# PDIL2-3, Protein disulfide-isomerase 2-3 in Arabidopsis thaliana

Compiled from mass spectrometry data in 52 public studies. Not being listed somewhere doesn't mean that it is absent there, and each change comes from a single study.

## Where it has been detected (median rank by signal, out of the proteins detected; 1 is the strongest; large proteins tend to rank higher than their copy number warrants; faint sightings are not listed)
- mature pollen | no. 630 of 3700 (1 study)
- seed | no. 810 of 4600 (2 studies, 640 to 990)
- root | no. 950 of 5700 (6 studies, 340 to 1200)
- cell suspension culture | no. 990 of 4800 (1 study)
- shoot | no. 1200 of 4400 (5 studies, 970 to 1400)
- leaf epidermis | no. 1300 of 3700 (1 study)
- seedling | no. 1400 of 4200 (18 studies, middle half 1100 to 1800)
- cultured cells | no. 1300 of 3500 (3 studies, 1000 to 1900)
- leaf epidermis (Arabidopsis thaliana with Fusarium graminearum) | no. 1400 of 3600 (1 study)
- whole plant | no. 1600 of 4600 (5 studies, 990 to 2400)
- dry seed | no. 1300 of 2800 (1 study)
- rosette | no. 1700 of 4600 (2 studies, 1600 to 1800)
- leaf | no. 1600 of 3100 (7 studies, 1300 to 2100)

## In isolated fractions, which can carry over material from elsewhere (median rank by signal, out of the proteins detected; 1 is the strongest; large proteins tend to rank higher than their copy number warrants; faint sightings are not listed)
- cultured cells, clathrin-coated vesicles | no. 600 of 3400 (1 study)
- inflorescence, nuclei-enriched extract | no. 650 of 3200 (1 study)
- chloroplasts | no. 800 of 3700 (1 study)
- seed, monosomes | no. 1300 of 6300 (1 study)

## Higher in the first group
- pNHP1 line vs wild type [leaves of 28-day-old Arabidopsis thaliana plants]: 1.7x (n=3)
- pNHP2 line vs wild type [leaves of 28-day-old Arabidopsis thaliana plants]: 1.6x (n=3)
- Cvi-0 vs Col-0, imbibed seeds, monosomal fraction [seeds of Arabidopsis thaliana accession Cvi-0 vs seeds of Arabidopsis thaliana accession Col-0]: 3.1x (n=3)
- 150 mM NaCl for 2 days vs untreated, in Col-0 [seedlings of Arabidopsis thaliana Col-0]: 1.6x (n=3)
- var1-1 mutant vs wild type, under cold stress at 12 °C [whole Arabidopsis thaliana plants]: 1.8x (n=3)

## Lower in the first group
- phosphate vs phosphate-starved [Arabidopsis thaliana suspension cell cultures]: 2x (n=4)
- nitrogen starvation vs control with nitrogen [Arabidopsis thaliana Col-0 plants]: 2.3x (n=4)
- nitrogen starvation vs control with nitrogen, in atg7 knockout [Arabidopsis thaliana plants]: 2x (n=4)
- carbon starvation vs control with carbon, in atg8 nine-gene mutant [Arabidopsis thaliana plants]: 1.6x (n=4)
- nitrogen starvation vs control with nitrogen, in atg8 nine-gene mutant [Arabidopsis thaliana plants]: 2x (n=4)

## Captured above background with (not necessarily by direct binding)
- TML-GFP pull-down vs Col-0 control pull-down [anti-GFP pull-downs from 5-day-old Arabidopsis thaliana seedlings]: 2.9x (n=3)